Title: Putative phospholipase B-like 2 (PLBD2) in Bos taurus [Q2KIY5]

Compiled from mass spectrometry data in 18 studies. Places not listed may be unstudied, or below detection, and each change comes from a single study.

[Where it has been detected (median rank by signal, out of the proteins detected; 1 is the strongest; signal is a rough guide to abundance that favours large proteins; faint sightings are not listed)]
  granulosa cells	rank 330 of 4100 (1 study)
  myoblasts	rank 540 of 4800 (1 study)
  MDBK cells	rank 450 of 3100 (1 study)
  MDBK cells (Bos taurus with Caprine alphaherpesvirus 1)	rank 500 of 3100 (1 study)
  corpus luteum	rank 380 of 1700 (1 study)
  sperm	rank 440 of 1700 (3 studies, 250 to 650)
  rumen wall	rank 270 of 560 (1 study)
  endometrial epithelial cells	rank 530 of 1700 (1 study)
  kidney	rank 960 of 5200 (1 study)
  kefir (microbial community with Bos taurus)	rank 270 of 390 (1 study)
  milk	rank 280 of 400 (1 study)
  liver	rank 380 of 720 (1 study)
  cottage cheese (microbial community with Bos taurus)	rank 440 of 700 (1 study)
  testis	rank 1100 of 4400 (1 study)
  anterior pituitary	rank 1100 of 3800 (1 study)
  cumulus cells	rank 1000 of 2100 (1 study)
  peripheral blood lymphocytes	rank 1000 of 1900 (1 study)
  blastocyst	rank 1400 of 2300 (1 study)
  arcuate nucleus	rank 2200 of 4300 (1 study)

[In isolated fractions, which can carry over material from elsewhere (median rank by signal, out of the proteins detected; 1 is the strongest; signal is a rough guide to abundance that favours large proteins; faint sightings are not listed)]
  ovarian medulla, decellularized extracellular matrix	rank 590 of 2200 (1 study)

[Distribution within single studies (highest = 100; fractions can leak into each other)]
  ovarian medulla decellularized extracellular matrix 100, endometrium decellularized extracellular matrix 90, ovarian cortex decellularized extracellular matrix 68, oviduct decellularized extracellular matrix 41

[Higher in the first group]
  estrous cycle day 8-12 vs day 5-7 — corpus luteum of German Fleckvieh dairy cows — 1.7x (n=8)

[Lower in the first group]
  high plane of nutrition vs moderate plane of nutrition — anterior pituitary gland of 21-week-old Angus heifer calves — 1.5x (n=12)

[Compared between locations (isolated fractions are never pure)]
  endometrium vs oviduct — Bos taurus decellularized extracellular matrix — 2.2x higher (n=10)